## At4g34730 Probable ribosome-binding factor A, chloroplastic in Arabidopsis thaliana

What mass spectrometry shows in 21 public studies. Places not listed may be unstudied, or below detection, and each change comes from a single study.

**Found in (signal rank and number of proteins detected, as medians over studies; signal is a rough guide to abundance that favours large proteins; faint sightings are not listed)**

- leaf: rank 1400 of 3100 (4 studies, 950 to 2800)
- seedling: rank 2000 of 5100 (10 studies, middle half 1600 to 2400)
- whole plant: rank 1900 of 4800 (4 studies, 710 to 2400)
- shoot: rank 2400 of 5200 (2 studies)

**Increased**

- rosette leaves of Arabidopsis thaliana Col-0 plants | combined high light and chilling stress (72 h) vs control conditions, in Col-0 | 1.9× (n=3)
- whole seedlings of Arabidopsis thaliana Col-0 grown 3 days in the dark | 24 h white light vs 0 h (etiolated) | 2.3× (n=3)
- whole seedlings of Arabidopsis thaliana Col-0 grown 3 days in the dark | 72 h white light vs 0 h (etiolated) | 2.4× (n=3)
- whole seedlings of Arabidopsis thaliana Col-0 grown 3 days in the dark | 96 h white light vs 0 h (etiolated) | 2.2× (n=3)

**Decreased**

- Arabidopsis thaliana Col-0 plants | carbon starvation vs control with carbon | 1.9× (n=4)
- Arabidopsis thaliana plants | carbon starvation vs control with carbon, in atg5 knockout | 2.6× (n=4)
- Arabidopsis thaliana plants | nitrogen starvation vs control with nitrogen, in atg5 knockout | 2× (n=4)
- Arabidopsis thaliana plants | carbon starvation vs control with carbon, in atg7 knockout | 1.7× (n=4)
- Arabidopsis thaliana plants | carbon starvation vs control with carbon, in atg8 nine-gene mutant | 2.1× (n=4)